Zfp850 (Zinc finger protein 850), Mus musculus

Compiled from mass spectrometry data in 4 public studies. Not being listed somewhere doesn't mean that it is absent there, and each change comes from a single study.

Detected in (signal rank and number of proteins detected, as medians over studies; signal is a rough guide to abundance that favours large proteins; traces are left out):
- pluripotent stem cells | #3300 of 7000 (1 study)
- IMG microglial cells | #4800 of 7300 (1 study)

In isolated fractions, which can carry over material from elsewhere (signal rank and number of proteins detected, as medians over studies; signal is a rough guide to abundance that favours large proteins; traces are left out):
- pluripotent stem cells, chromatin | #980 of 5600 (1 study)
- gonadal white adipocytes, culture medium | #2000 of 6900 (1 study)

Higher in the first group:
- medium conditioned for 24 h by gonadal white adipose tissue adipocytes from high-fat-diet-fed mice | medium from Atg7 knockout adipocytes vs medium from wild type adipocytes, both on high-fat diet | 1.7× (n=4)

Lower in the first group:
- kidney of mice with hepatocyte-specific Uox deletion and control mice | liver-specific Uox knockout vs control | 1.7× (n=6)